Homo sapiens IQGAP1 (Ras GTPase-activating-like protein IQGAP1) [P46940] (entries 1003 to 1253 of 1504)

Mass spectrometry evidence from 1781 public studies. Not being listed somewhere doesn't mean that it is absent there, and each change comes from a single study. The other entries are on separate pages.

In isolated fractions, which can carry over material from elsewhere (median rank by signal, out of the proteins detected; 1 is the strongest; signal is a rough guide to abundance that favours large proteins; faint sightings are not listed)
• bronchial epithelial cells, apical secretome  rank 51 of 500 (1 study)
• circulating angiogenic cells, culture medium  rank 76 of 1100 (1 study)
• brain microvessels, microvessels  rank 92 of 1600 (1 study)
• fibroblasts, nucleus  rank 190 of 6600 (1 study)
• aorta, anion exchange early peak  rank 79 of 1200 (1 study)
• carotid atherosclerotic plaque, extracellular vesicles  rank 72 of 980 (2 studies, 53 to 92)
• salivary pellicle, 3-min pellicle  rank 49 of 440 (1 study)
• HEK293 cells, soluble fraction  rank 150 of 4300 (1 study)
• retinal pigment epithelium, mitochondria-enriched fraction  rank 150 of 4100 (1 study)
• RT4 cells, amyloid fraction  rank 88 of 1300 (1 study)
• appendix, lysosome-enriched fraction  rank 110 of 2100 (1 study)
• RPE1 cells, chromatin  rank 170 of 4600 (1 study)
• pancreatic cancer stem cells, culture medium  rank 93 of 1400 (1 study)
• H1299 cells, nuclear inclusions  rank 140 of 3300 (1 study)
• foreskin fibroblasts, cytoplasm  rank 190 of 5900 (1 study)
• neutrophils, cytosol  rank 80 of 980 (2 studies, 73 to 87)
• H3255 cells, culture medium  rank 74 of 840 (1 study)
• kidney organoids, cell surface  rank 50 of 350 (1 study)
• K562 cells, lysosomal insoluble fraction  rank 160 of 3600 (1 study)
• DOK cells, migrasomes  rank 130 of 2300 (1 study)
• OE21 cells, culture medium  rank 96 of 1200 (1 study)
• cerebrospinal fluid, extracellular vesicles  rank 60 of 470 (1 study)
• Ewing sarcoma xenograft tumors, plasma membrane (Homo sapiens with Mus musculus)  rank 120 of 1800 (1 study)
• K562 cells, lysosomes  rank 170 of 3700 (1 study)
• T24 cells, extracellular matrix  rank 85 of 880 (1 study)
• engineered vascular tissue, ECM-enriched extract (guanidine)  rank 260 of 7800 (1 study)
• PC-3 cells, extracellular vesicles  rank 140 of 2300 (2 studies, 85 to 190)
• omentum, extracellular matrix  rank 79 of 730 (1 study)
• wound fluid, peptide fraction (<30 kDa filtrate)  rank 85 of 840 (1 study)
• monocyte-derived macrophages, culture medium  rank 90 of 930 (1 study)
• U2OS cells, mitochondria  rank 140 of 2100 (1 study)
• pancreatic cancer cells, culture medium  rank 110 of 1300 (1 study)
• skin fibroblasts, extracellular vesicles  rank 68 of 520 (1 study)
• HF-TERT fibroblasts, cell surface (Homo sapiens with human cytomegalovirus)  rank 120 of 1700 (1 study)
• pancreatic stellate cells, culture medium  rank 140 of 2100 (1 study)
• MIA PaCa-2 cells, soluble fraction  rank 140 of 2000 (1 study)
• BJ fibroblasts, protein aggregates  rank 120 of 1500 (1 study)
• HPDE H6c7 cells, culture medium  rank 69 of 510 (1 study)
• ARPE-19 cells, early endosomes  rank 160 of 2600 (1 study)
• trophectoderm stem cells, cell surface  rank 99 of 1000 (1 study)
• COLO 205 cells, culture medium  rank 150 of 2200 (1 study)
• dermis, salt-extractable matrix  rank 80 of 640 (1 study)
• HaCaT cells, culture medium  rank 110 of 1100 (1 study)
• HT-1197 cells, amyloid fraction  rank 120 of 1500 (1 study)
• skin, amyloid fibril extract  rank 140 of 1900 (1 study)
• aorta, whole extract  rank 110 of 1200 (1 study)
• myotubes, culture medium  rank 160 of 2500 (1 study)
• vascular smooth muscle cells, extracellular vesicles  rank 160 of 2300 (2 studies, 99 to 210)
• HUVEC, extracellular matrix deposit  rank 140 of 1700 (1 study)
• H1299 cells, extracellular vesicles  rank 84 of 640 (1 study)
• dental pulp stem cells, culture medium  rank 160 of 2300 (1 study)
• A3.01 cells, extracellular vesicles  rank 93 of 770 (1 study)
• aorta, heparin cation exchange peak  rank 150 of 1900 (1 study)
• glioblastoma cells, mitochondria-associated membranes  rank 290 of 7500 (1 study)
• stomach, ultrafiltrate below 10 kDa  rank 140 of 1700 (1 study)
• MEG-01 cells, secretome  rank 160 of 2300 (1 study)
• 3D bone model, culture medium  rank 160 of 2300 (1 study)
• U2OS cells, mitochondrial membranes  rank 210 of 3600 (1 study)
• salivary pellicle, pellicle  rank 73 of 450 (1 study)
• iPSC-derived cardiac fibroblast matrix, decellularized extracellular matrix  rank 260 of 5700 (1 study)
• MCF7 cells, cytosol  rank 100 of 810 (1 study)
• MDA-MB-231 cells, exosomes  rank 82 of 530 (1 study)
• LN-308 cells, culture medium  rank 120 of 1100 (1 study)
• cerebral cortex, microvessels  rank 280 of 6100 (1 study)
• MM.1S cells, cell surface  rank 200 of 2900 (1 study)
• MCF10A cells, extracellular vesicles  rank 120 of 1000 (3 studies, 71 to 180)
• REH cells, nucleus  rank 140 of 1400 (1 study)
• fibroblasts, mitochondria-enriched membranes  rank 200 of 3100 (1 study)
• IMR-90 cells, lysosomes  rank 130 of 1300 (1 study)
• IGR37 cells, insoluble secretome fraction  rank 76 of 420 (1 study)
• HCC4006 cells, culture medium  rank 110 of 850 (1 study)
• saliva, extracellular vesicles  rank 130 of 1100 (1 study)
• BEAS-2B cells, cytoplasm  rank 240 of 3800 (1 study)
• endothelial cells, soluble fraction  rank 90 of 530 (1 study)
• AsPC-1 cells, culture medium  rank 140 of 1300 (1 study)
• cancer-associated myofibroblasts, culture medium  rank 130 of 1000 (1 study)
• MCF-12F cells, mitochondria  rank 180 of 2100 (1 study)
• Jurkat cells, nucleus  rank 180 of 1900 (1 study)
• MIA PaCa-2 cells, culture medium  rank 210 of 2600 (2 studies, 160 to 250)
• BxPC-3 cells, extracellular vesicles (Homo sapiens with Rattus norvegicus)  rank 130 of 960 (1 study)
• myoblasts, membranes  rank 230 of 3000 (1 study)
• lung, extracellular matrix  rank 74 of 320 (1 study)
• U937 cells, culture medium  rank 190 of 2100 (1 study)
• skin, soluble ECM extract  rank 110 of 700 (1 study)
• pancreatic ductal adenocarcinoma cells, secretome  rank 230 of 3100 (1 study)
• BxPC-3 cells, extracellular vesicles  rank 260 of 3600 (2 studies, 150 to 360)
• PC-3 cells, membranes  rank 290 of 4600 (1 study)
• seminal plasma, extracellular vesicles  rank 200 of 2200 (1 study)
• HCT116 cells, culture medium  rank 210 of 2400 (2 studies, 130 to 290)
• MT-2 cells, culture medium (Homo sapiens with human T-lymphotropic virus 1)  rank 120 of 830 (1 study)
• HEK293 cells, mitochondria  rank 240 of 3100 (6 studies, 45 to 1000)
• naive pluripotent stem cells, chromatin  rank 330 of 5600 (1 study)
• WI-26 fibroblasts, culture medium  rank 190 of 2000 (1 study)
• HCT116 cells, nucleus  rank 250 of 3100 (4 studies, 130 to 290)
• HCC4011 cells, culture medium  rank 130 of 850 (1 study)
• podocytes, integrin adhesion complexes  rank 81 of 320 (1 study)
• MDA-MB-231 cells, extracellular vesicles  rank 180 of 1500 (8 studies, middle half 150 to 230)
• MRC-5 cells, membranes  rank 200 of 1800 (2 studies, 120 to 270)
• RPE1 cells, DNA-protein cross-links  rank 220 of 2200 (1 study)
• HUVEC, extracellular vesicles (Homo sapiens with Zika virus)  rank 120 of 660 (1 study)
• 16HBE14o- cells, extracellular vesicles  rank 140 of 830 (1 study)
• HEK293 cells, chromatin  rank 320 of 4500 (1 study)
• YTS-1 cells, extracellular vesicles  rank 96 of 410 (1 study)
• stem cells from human exfoliated deciduous teeth, culture medium  rank 220 of 2100 (1 study)
• MDA-MB-231 cells, cytosol  rank 310 of 4200 (1 study)
• lung, soluble fraction  rank 230 of 2300 (1 study)
• BV-173 cells, cell surface  rank 240 of 2500 (1 study)
• Caco-2 cells, culture medium  rank 230 of 2200 (1 study)
• HS-5 cells, culture medium  rank 220 of 1900 (1 study)
• OVCAR-8 cells, cell surface  rank 180 of 1300 (1 study)
• Huh7 cells, culture medium  rank 190 of 1400 (1 study)
• endothelial cell-pericyte junctions, cell-cell junctions  rank 130 of 630 (1 study)
• KBM-7 cells, chromatin  rank 290 of 3200 (1 study)
• HEK293 cells, cytosol  rank 240 of 2200 (2 studies, 150 to 330)
• THP-1 cells, culture medium  rank 230 of 2000 (1 study)
• placental mesenchymal stromal cells, extracellular vesicles  rank 160 of 880 (1 study)
• MDS-L cells, nucleus  rank 260 of 2400 (1 study)
• leukocyte- and platelet-rich fibrin, culture medium  rank 160 of 900 (1 study)
• BxPC-3 cells, culture medium  rank 270 of 2600 (1 study)
• fibroblasts, mitochondria  rank 260 of 2300 (1 study)
• adipocytes, mitochondria  rank 250 of 2000 (1 study)
• THP-1 macrophages, culture medium  rank 180 of 1100 (2 studies, 170 to 200)
• MIA PaCa-2 cells, membranes  rank 270 of 2300 (1 study)
• blood serum, depleted of abundant proteins  rank 180 of 980 (2 studies, 160 to 190)
• ARPE-19 cells, extracellular vesicles  rank 230 of 1700 (1 study)
• ASC52telo cells, extracellular vesicles  rank 340 of 3700 (1 study)
• SEM cells, cell surface  rank 280 of 2400 (1 study)
• MDA-MB-231 cells, mitochondria  rank 260 of 2100 (1 study)
• induced pluripotent stem cells, culture medium  rank 230 of 1600 (1 study)
• Capan-2 cells, culture medium  rank 140 of 560 (1 study)
• UM-UC-3 cells, extracellular matrix  rank 150 of 650 (1 study)
• bone marrow mesenchymal stem cells, culture medium  rank 180 of 870 (1 study)
• Huh7 cells, nucleus  rank 390 of 4200 (1 study)
• BLaER1 cells, chromatin  rank 410 of 4800 (1 study)
• A431 cells, culture medium  rank 200 of 1100 (1 study)
• gastric mucus, mucus  rank 190 of 970 (1 study)
• breast cancer bone metastatic cells, Dact1 condensates  rank 200 of 1100 (1 study)
• MHCC97L cells, extracellular vesicles  rank 230 of 1500 (1 study)
• Expi293F cells, extracellular vesicles  rank 320 of 2900 (1 study)
• myeloma cell lines, cell surface  rank 180 of 850 (1 study)
• cardiac progenitor cells, extracellular vesicles  rank 200 of 1100 (1 study)
• spinal microtissues, culture medium  rank 180 of 830 (1 study)
• HFFF-TERT fibroblasts, cell surface  rank 260 of 1900 (2 studies, 260 to 270)
• AMO-1 cells, cell surface  rank 330 of 2800 (2 studies, 230 to 420)
• A549 cells, culture medium  rank 330 of 2900 (2 studies, 180 to 480)
• mesenchymal stem cells, culture medium  rank 190 of 950 (1 study)
• HepG2 cells, mitochondria  rank 250 of 1700 (1 study)
• urine, extracellular vesicles  rank 180 of 880 (6 studies, 75 to 430)
• BEAS-2B cells, nucleus  rank 380 of 3600 (1 study)
• BEL-1 cells, cell surface  rank 300 of 2300 (1 study)
• keratinocytes, culture medium  rank 260 of 1600 (1 study)
• iPSC-derived astrocytes, culture medium  rank 360 of 3100 (1 study)
• fibroblasts, culture medium  rank 200 of 970 (2 studies, 170 to 230)
• breast cancer cell lines, culture medium  rank 250 of 1500 (1 study)
• B-ALL cell lines, cell surface  rank 180 of 750 (1 study)
• adipose-derived mesenchymal stromal cells, culture medium  rank 200 of 880 (3 studies, 180 to 460)
• CD14+ monocytes, cell surface  rank 150 of 500 (1 study)
• mesenchymal stromal cells, extracellular vesicles  rank 310 of 2200 (1 study)
• HEK293 cells, polysome fractions 9-10  rank 370 of 2900 (1 study)
• SW1573 cells, culture medium  rank 220 of 970 (1 study)
• SUIT-2 cells, culture medium  rank 300 of 1900 (1 study)
• RKO cells, culture medium  rank 330 of 2200 (1 study)
• amniotic epithelial cells, culture medium  rank 210 of 890 (1 study)
• ascites, extracellular vesicles  rank 270 of 1500 (1 study)
• SK-OV-3 cells, extracellular vesicles  rank 240 of 1200 (1 study)
• K562 cells, extracellular vesicles  rank 300 of 1700 (2 studies, 190 to 400)
• LNCaP cells, extracellular vesicles  rank 450 of 3800 (1 study)
• NBL-S cells, plasma membrane  rank 500 of 4800 (1 study)
• H69AR cells, membranes  rank 210 of 830 (1 study)
• amniotic fluid, extracellular vesicles  rank 420 of 3400 (3 studies, 410 to 530)
• 16HBE14o- cells, microvesicles  rank 450 of 3800 (1 study)
• MDA-MB-231 cells, nucleus  rank 500 of 4600 (1 study)
• A549 cells, late endosomes (Homo sapiens with Influenza A virus)  rank 630 of 7200 (1 study)
• HEK293F cells, cytoplasm  rank 560 of 5700 (1 study)
• KOPN-8 cells, cell surface  rank 340 of 2100 (1 study)
• HEK293T cells, extracellular vesicles  rank 360 of 2300 (4 studies, 99 to 610)
• hemodialysis filter membrane eluate, eluate  rank 250 of 1000 (1 study)
• blood plasma, extracellular vesicles  rank 360 of 2200 (2 studies, 66 to 650)
• HEK293T cells, lysosomes  rank 410 of 2700 (1 study)
• HEK293 cells, culture medium  rank 390 of 2500 (1 study)
• SUP-B15 cells, cell surface  rank 380 of 2300 (1 study)
• bone marrow mesenchymal stromal cells, culture medium  rank 340 of 1900 (1 study)
• AGS cells, extracellular vesicles (Homo sapiens with Helicobacter pylori)  rank 320 of 1600 (1 study)
• 16HBE14o- cells, microvesicles (Homo sapiens with Mycobacteroides abscessus)  rank 540 of 4500 (1 study)
• H1650 cells, culture medium  rank 220 of 730 (1 study)
• MHCCLM3 cells, extracellular vesicles  rank 310 of 1500 (1 study)
• spinal cord, synaptoneurosomes  rank 610 of 5500 (1 study)
• RPMI 8226 cells, cell surface  rank 440 of 2900 (2 studies, 340 to 550)
• HCT116 cells, mitochondria  rank 440 of 2700 (1 study)
• breast adipose tissue, extracellular vesicles  rank 400 of 2300 (1 study)
• HEK293T cells, microsomes  rank 690 of 6400 (1 study)
• breast fibroblasts, extracellular vesicles  rank 380 of 1900 (1 study)
• REH cells, cell surface  rank 420 of 2300 (1 study)
• T47D cells, mitochondria  rank 400 of 2100 (1 study)
• MOLM-13 cells, mitochondria  rank 410 of 2100 (1 study)
• AC16 cells, extracellular vesicles  rank 400 of 2000 (1 study)
• KG-1a cells, SMA-resistant membranes  rank 470 of 2700 (1 study)
• HEK293 cells, nucleus  rank 320 of 1200 (1 study)
• HEK293F cells, cytosol  rank 490 of 2900 (1 study)
• apoptotic bodies, extracellular vesicles  rank 430 of 2200 (1 study)
• HBEC34-KT cells, culture medium  rank 340 of 1400 (1 study)
• N/TERT keratinocytes, cell surface  rank 490 of 2800 (1 study)
• L363 cells, cell surface  rank 500 of 3000 (1 study)
• NCCIT cells, membranes  rank 540 of 3400 (1 study)
• U2OS cells, SDS-insoluble fraction  rank 300 of 1000 (1 study)
• AGS cells, extracellular vesicles  rank 350 of 1400 (1 study)
• dermal fibroblasts, extracellular matrix  rank 350 of 1400 (1 study)
• SW480 cells, culture medium  rank 630 of 3700 (2 studies, 190 to 1100)
• TOM-1 cells, cell surface  rank 500 of 2300 (1 study)
• RS4;11 cells, cell surface  rank 540 of 2600 (1 study)
• ARPE-19 cells, late endosomes  rank 520 of 2400 (1 study)
• HEK293T cells, gel filtration complex fractions  rank 410 of 1500 (1 study)
• Jurkat cells, SMA-resistant membranes  rank 420 of 1500 (1 study)
• liver, microsomes  rank 670 of 3800 (1 study)
• kidney organoids, extracellular matrix  rank 640 of 3500 (1 study)
• umbilical vein endothelial cells, mitochondria (Homo sapiens with Acinetobacter baumannii)  rank 560 of 2600 (1 study)
• EBV B lymphoblastoid cells, cell surface  rank 590 of 2700 (1 study)
• HEK293 cells, exported nanoparticle-condensate complexes  rank 570 of 2500 (1 study)
• kidney organoids, cellular fraction  rank 730 of 4100 (1 study)
• adipocytes, culture medium  rank 460 of 1600 (1 study)
• foreskin fibroblasts, nucleus  rank 780 of 4500 (1 study)
• fetal cortex cerebroids, soluble ECM fraction  rank 630 of 2800 (1 study)
• HEK293F cells, microsomes  rank 720 of 3500 (1 study)
• lung adenocarcinoma cell lines, membranes  rank 570 of 2200 (1 study)
• virions (Zaire ebolavirus with Homo sapiens)  rank 710 of 3300 (1 study)
• rhabdomyosarcoma cells, membranes  rank 830 of 4500 (1 study)
• NB-EBC1 cells, plasma membrane  rank 900 of 5000 (1 study)
• NLF cells, plasma membrane  rank 840 of 4300 (1 study)
• U2OS cells, mitochondria-enriched membranes  rank 800 of 3900 (1 study)
• K562 cells, mitochondria  rank 730 of 3100 (1 study)
• U2OS cells, nucleus  rank 720 of 3100 (1 study)
• HEK293 cells, polysome fractions 11-20  rank 620 of 2300 (1 study)
• U2OS cells, chromatin  rank 800 of 3600 (2 studies, 710 to 890)
• glomerulus, cellular fraction  rank 640 of 2300 (1 study)
• HEK293 cells, nucleoplasm  rank 830 of 3700 (2 studies, 750 to 900)
• HEK293T cells, mitochondria  rank 730 of 2800 (1 study)
• HAP1 cells, mitochondria  rank 740 of 2700 (1 study)
• IMR-90 cells, soluble fraction  rank 1200 of 7100 (1 study)
• liver, low-speed pellet  rank 870 of 3600 (1 study)
• white matter, extracellular vesicles  rank 860 of 3500 (1 study)
• neuroblastoma xenograft, plasma membrane  rank 990 of 4300 (1 study)
• umbilical vein endothelial cells, mitochondria  rank 840 of 2900 (1 study)
• retina, lysis buffer extract  rank 1100 of 4400 (1 study)
• colorectal cancer organoids, culture medium  rank 980 of 3700 (1 study)
• MDA-MB-231 cells, membranes  rank 1100 of 4300 (1 study)
• SK-N-AS cells, plasma membrane  rank 1100 of 4400 (1 study)
• cerebral cortex, synaptoneurosomes  rank 1300 of 5400 (1 study)
• SK-N-BE(2)-C cells, plasma membrane  rank 1300 of 4900 (1 study)
• SH-SY5Y cells, plasma membrane  rank 1200 of 4600 (1 study)
• HEK293F cells, nucleus  rank 1500 of 5100 (1 study)
• angular gyrus, sarkosyl-insoluble fraction  rank 1900 of 7500 (1 study)